**Medium- and long-chain acylcarnitines in plasma of healthy normal-weight children**

Fasting plasma from children and adolescents of normal weight and without fatty liver was analysed by targeted flow-injection mass spectrometry for acylcarnitines. Acylcarnitines carry fatty acids into mitochondria for beta-oxidation, and their plasma levels reflect how fatty acids are handled in tissues. This panel covers medium- and long-chain species, including hydroxylated and dicarboxylic forms.

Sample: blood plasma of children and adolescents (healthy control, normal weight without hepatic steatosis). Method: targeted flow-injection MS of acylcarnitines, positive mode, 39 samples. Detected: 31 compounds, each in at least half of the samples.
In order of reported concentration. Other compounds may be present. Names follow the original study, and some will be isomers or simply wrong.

- CAR 8:1
- CAR 10:0
- CAR 8:0
- CAR 10:1
- CAR 12:1
- CAR 14:1
- CAR 10:3
- CAR 16:0
- CAR 12:0
- CAR 14:2
- CAR 6:0
- CAR 18:2
- CAR 14:1;DC
- CAR 18:1
- CAR 10:2
- CAR 16:1
- CAR 18:0
- CAR 14:1;OH
- CAR 14:0
- CAR 5:0;DC
- CAR 13:0
- CAR 16:2
- CAR 5:0;OH
- CAR 11:0
- CAR 8:1;OH
- CAR 14:0;OH
- CAR 16:1;OH
- CAR 6:0;OH
- CAR 14:2;OH
- CAR 4:0;DC
- CAR 5:1;DC

Free carnitine and the shortest acylcarnitines are not part of this panel, so medium-chain species such as octenoyl- and decanoylcarnitine lead it. Palmitoyl, oleoyl and linoleoyl carnitines follow. Hydroxylated and dicarboxylic species are mostly minor.